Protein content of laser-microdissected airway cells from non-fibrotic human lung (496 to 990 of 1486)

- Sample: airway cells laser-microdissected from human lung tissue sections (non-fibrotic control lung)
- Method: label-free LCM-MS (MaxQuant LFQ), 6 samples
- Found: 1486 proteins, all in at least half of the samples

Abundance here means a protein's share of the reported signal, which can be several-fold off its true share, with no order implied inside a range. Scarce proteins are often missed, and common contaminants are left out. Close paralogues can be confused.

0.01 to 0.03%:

| symbol | name |
| --- | --- |
| ACADM | Medium-chain specific acyl-CoA dehydrogenase, mitochondrial |
| ACADSB | Short/branched chain specific acyl-CoA dehydrogenase, mitochondrial |
| ACADVL | Very long-chain specific acyl-CoA dehydrogenase, mitochondrial |
| ACIN1 | Apoptotic chromatin condensation inducer in the nucleus |
| ACSF2 | Medium-chain acyl-CoA ligase ACSF2, mitochondrial |
| ACTN1 | Alpha-actinin-1 |
| ACTR1A | Alpha-centractin |
| ACTR2 | Actin-related protein 2 |
| ACTR3 | Actin-related protein 3 |
| ADD1 | Alpha-adducin |
| ADH1B | All-trans-retinol dehydrogenase [NAD(+)] ADH1B |
| AHSA1 | Activator of 90 kDa heat shock protein ATPase homolog 1 |
| AK2 | Adenylate kinase 2, mitochondrial |
| AKAP9 | A-kinase anchor protein 9 |
| ALDH16A1 | Aldehyde dehydrogenase family 16 member A1 |
| ALDH3A1 | Aldehyde dehydrogenase, dimeric NADP-preferring |
| ALDH3A2 | Aldehyde dehydrogenase family 3 member A2 |
| ALDH5A1 | Succinate-semialdehyde dehydrogenase, mitochondrial |
| ALDH6A1 | Methylmalonate-semialdehyde/malonate-semialdehyde dehydrogenase [acylating], mitochondrial |
| ALDH7A1 | Alpha-aminoadipic semialdehyde dehydrogenase |
| AMBP | Protein AMBP |
| ANXA6 | Annexin A6 |
| AOC3 | Amine oxidase [copper-containing] 3 |
| APMAP | Adipocyte plasma membrane-associated protein |
| APRT | Adenine phosphoribosyltransferase |
| ARF5 | ADP-ribosylation factor 5 |
| ARFIP1 | Arfaptin-1 |
| ARHGAP1 | Rho GTPase-activating protein 1 |
| ARHGAP18 | Rho GTPase-activating protein 18 |
| ARHGDIB | Rho GDP-dissociation inhibitor 2 |
| ARL8B | ADP-ribosylation factor-like protein 8B |
| ARPC2 | Actin-related protein 2/3 complex subunit 2 |
| ASL | Argininosuccinate lyase |
| ASS1 | Argininosuccinate synthase |
| ATIC | Bifunctional purine biosynthesis protein ATIC |
| ATP5F1C | ATP synthase F(1) complex subunit gamma, mitochondrial |
| ATP5F1D | ATP synthase F(1) complex subunit delta, mitochondrial |
| ATP5ME | ATP synthase F(0) complex subunit e, mitochondrial |
| ATP5PB | ATP synthase peripheral stalk subunit b, mitochondrial |
| ATP5PD | ATP synthase peripheral stalk subunit d, mitochondrial |
| ATP5PF | ATP synthase peripheral stalk subunit F6, mitochondrial |
| ATP6V1A | V-type proton ATPase catalytic subunit A |
| ATP6V1B2 | V-type proton ATPase subunit B, brain isoform |
| AZGP1 | Zinc-alpha-2-glycoprotein |
| B2M | Beta-2-microglobulin |
| BANF1 | Barrier-to-autointegration factor |
| BCAM | Basal cell adhesion molecule |
| BCAP31 | B-cell receptor-associated protein 31 |
| BCLAF1 | Bcl-2-associated transcription factor 1 |
| BDH2 | Dehydrogenase/reductase SDR family member 6 |
| BLVRB | Flavin reductase (NADPH) |
| C1QBP | Complement component 1 Q subcomponent-binding protein, mitochondrial |
| C3 | Complement C3 |
| C7orf57 | Uncharacterized protein C7orf57 |
| CA2 | Carbonic anhydrase 2 |
| CALR | Calreticulin |
| CALU | Calumenin |
| CAP1 | Adenylyl cyclase-associated protein 1 |
| CAPZA2 | F-actin-capping protein subunit alpha-2 |
| CBX3 | Chromobox protein homolog 3 |
| CCAR2 | Cell cycle and apoptosis regulator protein 2 |
| CCT5 | T-complex protein 1 subunit epsilon |
| CD44 | CD44 antigen |
| CD59 | CD59 glycoprotein |
| CD74 | HLA class II histocompatibility antigen gamma chain |
| CDC37 | Hsp90 co-chaperone Cdc37 |
| CDS2 | Phosphatidate cytidylyltransferase 2 |
| CEACAM6 | Cell adhesion molecule CEACAM6 |
| CETN2 | Centrin-2 |
| CFAP20 | Cilia- and flagella-associated protein 20 |
| CFAP45 | Cilia- and flagella-associated protein 45 |
| CHCHD3 | MICOS complex subunit MIC19 |
| CHMP4B | Charged multivesicular body protein 4b |
| CIMIP2B | Ciliary microtubule inner protein 2B |
| CKAP4 | Cytoskeleton-associated protein 4 |
| COL4A1 | Collagen alpha-1(IV) chain |
| COL4A2 | Collagen alpha-2(IV) chain |
| COL6A2 | Collagen alpha-2(VI) chain |
| COL6A3 | Collagen alpha-3(VI) chain |
| COPA | Coatomer subunit alpha |
| COPB2 | Coatomer subunit beta' |
| COPG1 | Coatomer subunit gamma-1 |
| CORO1A | Coronin-1A |
| CORO1B | Coronin-1B |
| COX4I1 | Cytochrome c oxidase subunit 4 isoform 1, mitochondrial |
| COX6B1 | Cytochrome c oxidase subunit 6B1 |
| CPNE1 | Copine-1 |
| CPNE3 | Copine-3 |
| CPSF6 | Cleavage and polyadenylation specificity factor subunit 6 |
| CROCC2 | Ciliary rootlet coiled-coil protein 2 |
| CRYZ | Quinone oxidoreductase |
| CS | Citrate synthase, mitochondrial |
| CSTB | Cystatin-B |
| CSTF2/CSTF2T | Cleavage stimulation factor subunit 2 |
| CTSB | Cathepsin B |
| CTSZ | Cathepsin Z |
| CTTN | Src substrate cortactin |
| CYB5R1 | NADH-cytochrome b5 reductase 1 |
| CYB5R3 | NADH-cytochrome b5 reductase 3 |
| CYCS | Cytochrome c |
| CYFIP1 | Cytoplasmic FMR1-interacting protein 1 |
| DBI | Acyl-CoA-binding protein |
| DBNL | Drebrin-like protein |
| DCPS | m7GpppX diphosphatase |
| DCTN1 | Dynactin subunit 1 |
| DCTN2 | Dynactin subunit 2 |
| DDI2 | Protein DDI1 homolog 2 |
| DDRGK1 | DDRGK domain-containing protein 1 |
| DDX42 | ATP-dependent RNA helicase DDX42 |
| DDX5 | Probable ATP-dependent RNA helicase DDX5 |
| DECR1 | 2,4-dienoyl-CoA reductase [(3E)-enoyl-CoA-producing], mitochondrial |
| DHX15 | ATP-dependent RNA helicase DHX15 |
| DLAT | Dihydrolipoyllysine-residue acetyltransferase component of pyruvate dehydrogenase complex, mitochondrial |
| DLD | Dihydrolipoyl dehydrogenase, mitochondrial |
| DLST | Dihydrolipoyllysine-residue succinyltransferase component of 2-oxoglutarate dehydrogenase complex, mitochondrial |
| DNAI1 | Dynein axonemal intermediate chain 1 |
| DNALI1 | Axonemal dynein light intermediate polypeptide 1 |
| DNM2 | Dynamin-2 |
| DNPEP | Aspartyl aminopeptidase |
| DPCD | Protein DPCD |
| DPT | Dermatopontin |
| DPYSL3 | Dihydropyrimidinase-related protein 3 |
| DUT | Deoxyuridine 5'-triphosphate nucleotidohydrolase, mitochondrial |
| DYNC1I2 | Cytoplasmic dynein 1 intermediate chain 2 |
| DYNLRB2/DYNLRB1 | Dynein light chain roadblock-type 2 |
| ECH1 | Delta(3,5)-Delta(2,4)-dienoyl-CoA isomerase, mitochondrial |
| ECHS1 | Enoyl-CoA hydratase, mitochondrial |
| ECI1 | Enoyl-CoA delta isomerase 1, mitochondrial |
| EFEMP1 | EGF-containing fibulin-like extracellular matrix protein 1 |
| EFHC1 | EF-hand domain-containing protein 1 |
| EFHC2 | EF-hand domain-containing family member C2 |
| EFHD2 | EF-hand domain-containing protein D2 |
| EFTUD2 | 116 kDa U5 small nuclear ribonucleoprotein component |
| EIF2S1 | Eukaryotic translation initiation factor 2 subunit 1 |
| EIF3A | Eukaryotic translation initiation factor 3 subunit A |
| EIF3C/EIF3CL | Eukaryotic translation initiation factor 3 subunit C |
| EIF3G | Eukaryotic translation initiation factor 3 subunit G |
| EIF3L | Eukaryotic translation initiation factor 3 subunit L |
| EIF4A2 | Eukaryotic initiation factor 4A-II |
| EIF4A3 | Eukaryotic initiation factor 4A-III |
| EMILIN1 | EMILIN-1 |
| EML2 | Echinoderm microtubule-associated protein-like 2 |
| EML4 | Echinoderm microtubule-associated protein-like 4 |
| ENSA | Alpha-endosulfine |
| EPB41L1 | Band 4.1-like protein 1 |
| EPRS1 | Bifunctional glutamate/proline--tRNA ligase |
| ERLIN2 | Erlin-2 |
| ERP29 | Endoplasmic reticulum resident protein 29 |
| ESD | S-formylglutathione hydrolase |
| ESYT1 | Extended synaptotagmin-1 |
| ETFB | Electron transfer flavoprotein subunit beta |
| EVPL | Envoplakin |
| EWSR1 | RNA-binding protein EWS |
| FAM120A | Constitutive coactivator of PPAR-gamma-like protein 1 |
| FARP1 | FERM, ARHGEF and pleckstrin domain-containing protein 1 |
| FARSA | Phenylalanine--tRNA ligase alpha subunit |
| FBLN1 | Fibulin-1 |
| FBLN5 | Fibulin-5 |
| FBP1 | Fructose-1,6-bisphosphatase 1 |
| FGA | Fibrinogen alpha chain |
| FGB | Fibrinogen beta chain |
| FH | Fumarate hydratase, mitochondrial |
| FLII | Protein flightless-1 homolog |
| FLOT2 | Flotillin-2 |
| FN1 | Fibronectin |
| FOLR1 | Folate receptor alpha |
| FUBP3 | Far upstream element-binding protein 3 |
| FUS | RNA-binding protein FUS |
| FXR1 | RNA-binding protein FXR1 |
| G3BP1 | Ras GTPase-activating protein-binding protein 1 |
| G6PD | Glucose-6-phosphate 1-dehydrogenase |
| GALM | Galactose mutarotase |
| GAS2L2 | GAS2-like protein 2 |
| GATD3 | Glutamine amidotransferase-like class 1 domain-containing protein 3, mitochondrial |
| GDI1 | Rab GDP dissociation inhibitor alpha |
| GET3 | ATPase GET3 |
| GGCT | Gamma-glutamylcyclotransferase |
| GLO1 | Lactoylglutathione lyase |
| GLOD4 | Glyoxalase domain-containing protein 4 |
| GMPPB | Mannose-1-phosphate guanylyltransferase catalytic subunit beta |
| GNAS | Guanine nucleotide-binding protein G(s) subunit alpha isoforms XLas |
| GNG12 | Guanine nucleotide-binding protein G(I)/G(S)/G(O) subunit gamma-12 |
| GOLM1 | Golgi membrane protein 1 |
| GPD1L | Glycerol-3-phosphate dehydrogenase 1-like protein |
| GPX4 | Phospholipid hydroperoxide glutathione peroxidase GPX4 |
| GRHPR | Glyoxylate reductase/hydroxypyruvate reductase |
| GSR | Glutathione reductase, mitochondrial |
| GSS | Glutathione synthetase |
| GSTK1 | Glutathione S-transferase kappa 1 |
| GSTT1 | Glutathione S-transferase theta-1 |
| HADHA | Trifunctional enzyme subunit alpha, mitochondrial |
| HARS1 | Histidine--tRNA ligase, cytoplasmic |
| HDGFL2 | Hepatoma-derived growth factor-related protein 2 |
| HDLBP | Vigilin |
| HINT2 | Adenosine 5'-monophosphoramidase HINT2 |
| HLA-B | HLA class I histocompatibility antigen, B alpha chain |
| HLA-DRA | HLA class II histocompatibility antigen, DR alpha chain |
| HMGA1 | High mobility group protein HMG-I/HMG-Y |
| HNMT | Histamine N-methyltransferase |
| HNRNPUL1 | Heterogeneous nuclear ribonucleoprotein U-like protein 1 |
| HNRNPUL2 | Heterogeneous nuclear ribonucleoprotein U-like protein 2 |
| HPX | Hemopexin |
| HSD17B13 | 17-beta-hydroxysteroid dehydrogenase 13 |
| HSD17B8 | (3R)-3-hydroxyacyl-CoA dehydrogenase |
| HSPA4 | Heat shock 70 kDa protein 4 |
| HSPG2 | Basement membrane-specific heparan sulfate proteoglycan core protein |
| HYOU1 | Hypoxia up-regulated protein 1 |
| IFT27 | Intraflagellar transport protein 27 homolog |
| IGHM | Immunoglobulin heavy constant mu |
| IGKV3-20 | Immunoglobulin kappa variable 3-20 |
| IRF2BP2 | Interferon regulatory factor 2-binding protein 2 |
| ITGB1 | Integrin beta-1 |
| IVD | Isovaleryl-CoA dehydrogenase, mitochondrial |
| JPT2 | Jupiter microtubule associated homolog 2 |
| KIF13B | Kinesin-like protein KIF13B |
| KIF21A | Kinesin-like protein KIF21A |
| KIF5B | Kinesin-1 heavy chain |
| KTN1 | Kinectin |
| LAMP1 | Lysosome-associated membrane glycoprotein 1 |
| LAP3 | Cytosol aminopeptidase |
| LCP1 | Plastin-2 |
| LGALS3BP | Galectin-3-binding protein |
| LIN7C | Protein lin-7 homolog C |
| LMAN2 | Vesicular integral-membrane protein VIP36 |
| LRBA | Lipopolysaccharide-responsive and beige-like anchor protein |
| LRPPRC | Leucine-rich PPR motif-containing protein, mitochondrial |
| LRRC47 | Leucine-rich repeat-containing protein 47 |
| LRRFIP1 | Leucine-rich repeat flightless-interacting protein 1 |
| LTA4H | Leukotriene A-4 hydrolase |
| LTF | Lactotransferrin |
| LUM | Lumican |
| LZTFL1 | Leucine zipper transcription factor-like protein 1 |
| MACF1 | Microtubule-actin cross-linking factor 1, isoforms 1/2/3/4/5 |
| MACROH2A2 | Core histone macro-H2A.2 |
| MAGOH/MAGOHB | Protein mago nashi homolog |
| MAL2 | Protein MAL2 |
| MAOA | Amine oxidase [flavin-containing] A |
| MAPK1 | Mitogen-activated protein kinase 1 |
| MAPK3 | Mitogen-activated protein kinase 3 |
| MAPRE3 | Microtubule-associated protein RP/EB family member 3 |
| MAT2A | S-adenosylmethionine synthase isoform type-2 |
| MAT2B | Methionine adenosyltransferase 2 subunit beta |
| MISP | Mitotic interactor and substrate of PLK1 |
| MPST | 3-mercaptopyruvate sulfurtransferase |
| MTDH | Protein LYRIC |
| MYEF2 | Myelin expression factor 2 |
| MYH10 | Myosin-10 |
| MYO1C | Unconventional myosin-Ic |
| MYOF | Myoferlin |
| NACA | Nascent polypeptide-associated complex subunit alpha, muscle-specific form |
| NAP1L1 | Nucleosome assembly protein 1-like 1 |
| NARS1 | Asparagine--tRNA ligase, cytoplasmic |
| NDUFS1 | NADH-ubiquinone oxidoreductase 75 kDa subunit, mitochondrial |
| NHERF1 | Na(+)/H(+) exchange regulatory cofactor NHE-RF1 |
| NIBAN2 | Protein Niban 2 |
| NIT1 | Deaminated glutathione amidase |
| NME5 | Nucleoside diphosphate kinase homolog 5 |
| NME7 | Nucleoside diphosphate kinase homolog 7 |
| NNT | NAD(P) transhydrogenase, mitochondrial |
| NPEPPS | Puromycin-sensitive aminopeptidase |
| NPM1 | Nucleophosmin |
| NPNT | Nephronectin |
| NSF | Vesicle-fusing ATPase |
| NSFL1C | NSFL1 cofactor p47 |
| NT5DC1 | 5'-nucleotidase domain-containing protein 1 |
| NUCB1 | Nucleobindin-1 |
| NUDT21 | Cleavage and polyadenylation specificity factor subunit 5 |
| ODAD1 | Outer dynein arm-docking complex subunit 1 |
| OGDH | 2-oxoglutarate dehydrogenase complex component E1 |
| OSCP1 | Protein OSCP1 |
| OTUB1 | Ubiquitin thioesterase OTUB1 |
| PABPN1 | Polyadenylate-binding protein 2 |
| PACRG | Parkin coregulated gene protein |
| PARP1 | Poly [ADP-ribose] polymerase 1 |
| PCMT1 | Protein-L-isoaspartate(D-aspartate) O-methyltransferase |
| PDAP1 | 28 kDa heat- and acid-stable phosphoprotein |
| PDCD4 | Programmed cell death protein 4 |
| PDCD5 | Programmed cell death protein 5 |
| PDCD6 | Programmed cell death protein 6 |
| PDHB | Pyruvate dehydrogenase E1 component subunit beta, mitochondrial |
| PDLIM2 | PDZ and LIM domain protein 2 |
| PDXK | Pyridoxal kinase |
| PFKL | ATP-dependent 6-phosphofructokinase, liver type |
| PGLS | 6-phosphogluconolactonase |
| PGM1 | Phosphoglucomutase-1 |
| PGM2 | Phosphopentomutase |
| PHGDH | D-3-phosphoglycerate dehydrogenase |
| PIN1 | Peptidyl-prolyl cis-trans isomerase NIMA-interacting 1 |
| PKP3 | Plakophilin-3 |
| PLIN3 | Perilipin-3 |
| PLS1 | Plastin-1 |
| PLS3 | Plastin-3 |
| PML | Protein PML |
| POR | NADPH--cytochrome P450 reductase |
| POSTN | Periostin |
| PPA1 | Inorganic pyrophosphatase |
| PPOX | Protoporphyrinogen oxidase |
| PPP1CB | Serine/threonine-protein phosphatase PP1-beta catalytic subunit |
| PPP1R12A | Protein phosphatase 1 regulatory subunit 12A |
| PPP2R1A | Serine/threonine-protein phosphatase 2A 65 kDa regulatory subunit A alpha isoform |
| PPT1 | Palmitoyl-protein thioesterase 1 |
| PRDX4 | Peroxiredoxin-4 |
| PRKDC | DNA-dependent protein kinase catalytic subunit |
| PSMA3 | Proteasome subunit alpha type-3 |
| PSMA4 | Proteasome subunit alpha type-4 |
| PSMA5 | Proteasome subunit alpha type-5 |
| PSMA6 | Proteasome subunit alpha type-6 |
| PSMB1 | Proteasome subunit beta type-1 |
| PSMB4 | Proteasome subunit beta type-4 |
| PSMC3 | 26S proteasome regulatory subunit 6A |
| PSMC4 | 26S proteasome regulatory subunit 6B |
| PSMD11 | 26S proteasome non-ATPase regulatory subunit 11 |
| PSMD5 | 26S proteasome non-ATPase regulatory subunit 5 |
| PSME1 | Proteasome activator complex subunit 1 |
| PSME2 | Proteasome activator complex subunit 2 |
| PSPC1 | Paraspeckle component 1 |
| PTMA | Prothymosin alpha |
| PURA | Transcriptional activator protein Pur-alpha |
| PYGB | Glycogen phosphorylase, brain form |
| RAB11B/RAB11A | Ras-related protein Rab-11B |
| RAB14 | Ras-related protein Rab-14 |
| RAB5C | Ras-related protein Rab-5C |
| RAB6A | Ras-related protein Rab-6A |
| RAD23B | UV excision repair protein RAD23 homolog B |
| RARS1 | Arginine--tRNA ligase, cytoplasmic |
| RBBP4 | Histone-binding protein RBBP4 |
| RBM39 | RNA-binding protein 39 |
| RCN1 | Reticulocalbin-1 |
| REEP5 | Receptor expression-enhancing protein 5 |
| RIBC2 | RIB43A-like with coiled-coils protein 2 |
| RNPEP | Aminopeptidase B |
| ROPN1L | Ropporin-1-like protein |
| RP1 | Oxygen-regulated protein 1 |
| RPL14 | Large ribosomal subunit protein eL14 |
| RPL18A | Large ribosomal subunit protein eL20 |
| RPL19 | Large ribosomal subunit protein eL19 |
| RPL26L1/RPL26 | Ribosomal protein uL24-like |
| RPL27 | Large ribosomal subunit protein eL27 |
| RPL28 | Large ribosomal subunit protein eL28 |
| RPL32 | Large ribosomal subunit protein eL32 |
| RPL34 | Large ribosomal subunit protein eL34 |
| RPL36 | Large ribosomal subunit protein eL36 |
| RPL38 | Large ribosomal subunit protein eL38 |
| RPLP2 | Large ribosomal subunit protein P2 |
| RPRD1B | Regulation of nuclear pre-mRNA domain-containing protein 1B |
| RPS15A | Small ribosomal subunit protein uS8 |
| RPS23 | Small ribosomal subunit protein uS12 |
| RPS7 | Small ribosomal subunit protein eS7 |
| RPS8 | Small ribosomal subunit protein eS8 |
| RSPH3 | Radial spoke head protein 3 homolog |
| RTCB | RNA-splicing ligase RtcB homolog |
| S100A8 | Protein S100-A8 |
| SAFB | Scaffold attachment factor B1 |
| SAXO2 | Stabilizer of axonemal microtubules 2 |
| SAXO4 | Stabilizer of axonemal microtubules 4 |
| SCCPDH | Saccharopine dehydrogenase-like oxidoreductase |
| SCPEP1 | Retinoid-inducible serine carboxypeptidase |
| SEC23B | Protein transport protein Sec23B |
| SEC31A | Protein transport protein Sec31A |
| SEPTIN11 | Septin-11 |
| SEPTIN7 | Septin-7 |
| SERPINA1 | Alpha-1-antitrypsin |
| SERPINH1 | Serpin H1 |
| SF1 | Splicing factor 1 |
| SF3B1 | Splicing factor 3B subunit 1 |
| SF3B3 | Splicing factor 3B subunit 3 |
| SFXN1 | Sideroflexin-1 |
| SFXN3 | Sideroflexin-3 |
| SH3BGRL3 | SH3 domain-binding glutamic acid-rich-like protein 3 |
| SHMT2 | Serine hydroxymethyltransferase, mitochondrial |
| SLIRP | SRA stem-loop-interacting RNA-binding protein, mitochondrial |
| SLPI | Antileukoproteinase |
| SMC1A | Structural maintenance of chromosomes protein 1A |
| SNRNP200 | U5 small nuclear ribonucleoprotein 200 kDa helicase |
| SNRNP70 | U1 small nuclear ribonucleoprotein 70 kDa |
| SNRPA | U1 small nuclear ribonucleoprotein A |
| SNRPN/SNRPB | Small nuclear ribonucleoprotein-associated protein N |
| SNTB1 | Beta-1-syntrophin |
| SNX2 | Sorting nexin-2 |
| SNX3 | Sorting nexin-3 |
| SOD3 | Extracellular superoxide dismutase [Cu-Zn] |
| SPR | Sepiapterin reductase |
| SQOR | Sulfide:quinone oxidoreductase, mitochondrial |
| SRP14 | Signal recognition particle 14 kDa protein |
| SRRT | Serrate RNA effector molecule homolog |
| SRSF10 | Serine/arginine-rich splicing factor 10 |
| SRSF5 | Serine/arginine-rich splicing factor 5 |
| SRSF9 | Serine/arginine-rich splicing factor 9 |
| SSB | Lupus La protein |
| SSBP1 | Single-stranded DNA-binding protein, mitochondrial |
| STARD10 | START domain-containing protein 10 |
| STING1 | Stimulator of interferon genes protein |
| STOML2 | Stomatin-like protein 2, mitochondrial |
| STT3A | Dolichyl-diphosphooligosaccharide--protein glycosyltransferase subunit STT3A |
| STX7 | Syntaxin-7 |
| SUB1 | Activated RNA polymerase II transcriptional coactivator p15 |
| SUCLG1 | Succinate--CoA ligase [ADP/GDP-forming] subunit alpha, mitochondrial |
| SUCLG2 | Succinate--CoA ligase [GDP-forming] subunit beta, mitochondrial |
| SUGT1 | Protein SGT1 homolog |
| SUN2 | SUN domain-containing protein 2 |
| SYNCRIP | Heterogeneous nuclear ribonucleoprotein Q |
| SYNE2 | Nesprin-2 |
| SYTL1 | Synaptotagmin-like protein 1 |
| TBCA | Tubulin-specific chaperone A |
| TEKT1 | Tektin-1 |
| TEKT3 | Tektin-3 |
| TEKT4 | Tektin-4 |
| TES | Testin |
| TFAM | Transcription factor A, mitochondrial |
| TFG | Protein TFG |
| THRAP3 | Thyroid hormone receptor-associated protein 3 |
| THUMPD1 | THUMP domain-containing protein 1 |
| TJP3 | Tight junction protein ZO-3 |
| TKFC | Triokinase/FMN cyclase |
| TLN1 | Talin-1 |
| TMED10 | Transmembrane emp24 domain-containing protein 10 |
| TMED4 | Transmembrane emp24 domain-containing protein 4 |
| TMED9 | Transmembrane emp24 domain-containing protein 9 |
| TMEM63A | Mechanosensitive cation channel TMEM63A |
| TMOD3 | Tropomodulin-3 |
| TMX1 | Thioredoxin-related transmembrane protein 1 |
| TNKS1BP1 | 182 kDa tankyrase-1-binding protein |
| TOMM70 | Mitochondrial import receptor subunit TOM70 |
| TOR1AIP1 | Torsin-1A-interacting protein 1 |
| TPR | Nucleoprotein TPR |
| TRA2B | Transformer-2 protein homolog beta |
| TST | Thiosulfate sulfurtransferase |
| TTR | Transthyretin |
| TXNDC5 | Thioredoxin domain-containing protein 5 |
| TXNRD1 | Thioredoxin reductase 1, cytoplasmic |
| TYMP | Thymidine phosphorylase |
| UFL1 | E3 UFM1-protein ligase 1 |
| UQCRC2 | Cytochrome b-c1 complex subunit 2, mitochondrial |
| USO1 | General vesicular transport factor p115 |
| USP5 | Ubiquitin carboxyl-terminal hydrolase 5 |
| VAPA | Vesicle-associated membrane protein-associated protein A |
| VARS1 | Valine--tRNA ligase |
| VASP | Vasodilator-stimulated phosphoprotein |
| VAT1 | Synaptic vesicle membrane protein VAT-1 homolog |
| VDAC3 | Non-selective voltage-gated ion channel VDAC3 |
| VTN | Vitronectin |
| WASF2 | Actin-binding protein WASF2 |
| WDR54 | WD repeat-containing protein 54 |
| WFS1 | Wolframin |
| YBX1 | Y-box-binding protein 1 |
| YBX3 | Y-box-binding protein 3 |
| YWHAQ | 14-3-3 protein theta |
| ZNF185 | Zinc finger protein 185 |

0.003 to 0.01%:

| gene | protein |
| --- | --- |
| ABCD3 | ATP-binding cassette sub-family D member 3 |
| ACAA2 | 3-ketoacyl-CoA thiolase, mitochondrial |
| AK8 | Adenylate kinase 8 |
| AP2B1 | AP-2 complex subunit beta |
| APOA4 | Apolipoprotein A-IV |
| APOD | Apolipoprotein D |
| ARL6IP5 | PRA1 family protein 3 |
| CAMK2D | Calcium/calmodulin-dependent protein kinase type II subunit delta |
| CC2D1A | Coiled-coil and C2 domain-containing protein 1A |
| CCAR1 | Cell division cycle and apoptosis regulator protein 1 |
| CCDC124 | Coiled-coil domain-containing protein 124 |
| CD47 | Leukocyte surface antigen CD47 |
| CFAP77 | Cilia- and flagella-associated protein 77 |
| CMPK1 | UMP-CMP kinase |
| CPT1A | Carnitine O-palmitoyltransferase 1, liver isoform |
| DCXR | L-xylulose reductase |
| DDX3X | ATP-dependent RNA helicase DDX3X |
| DES | Desmin |
| DNAJA1 | DnaJ homolog subfamily A member 1 |
| DNAJB13 | DnaJ homolog subfamily B member 13 |
| EIF4G1 | Eukaryotic translation initiation factor 4 gamma 1 |
| EPS8L2 | Epidermal growth factor receptor kinase substrate 8-like protein 2 |
| GFUS | GDP-L-fucose synthase |
| GNA11 | Guanine nucleotide-binding protein subunit alpha-11 |
| HSD17B4 | Peroxisomal multifunctional enzyme type 2 |
| IFT88 | Intraflagellar transport protein 88 homolog |
| JCHAIN | Immunoglobulin J chain |
| MLEC | Malectin |
| MOGS | Mannosyl-oligosaccharide glucosidase |
| MYG1 | MYG1 exonuclease |
| NCLN | BOS complex subunit NCLN |
| NHERF2 | Na(+)/H(+) exchange regulatory cofactor NHE-RF2 |
| NUDT5 | ADP-sugar pyrophosphatase |
| PBXIP1 | Pre-B-cell leukemia transcription factor-interacting protein 1 |
| PDLIM5 | PDZ and LIM domain protein 5 |
| PRPS1 | Ribose-phosphate pyrophosphokinase 1 |
| PSMA2 | Proteasome subunit alpha type-2 |
| PSMA7/PSMA8 | Proteasome subunit alpha type-7 |
| PSMB2 | Proteasome subunit beta type-2 |
| PSMB8 | Proteasome subunit beta type-8 |
| RPL30 | Large ribosomal subunit protein eL30 |
| S100A10 | Protein S100-A10 |
| SON | Protein SON |
| TJP1 | Tight junction protein 1 |
| UBA2 | SUMO-activating enzyme subunit 2 |
| UGGT1 | UDP-glucose:glycoprotein glucosyltransferase 1 |
| ZNF207 | BUB3-interacting and GLEBS motif-containing protein ZNF207 |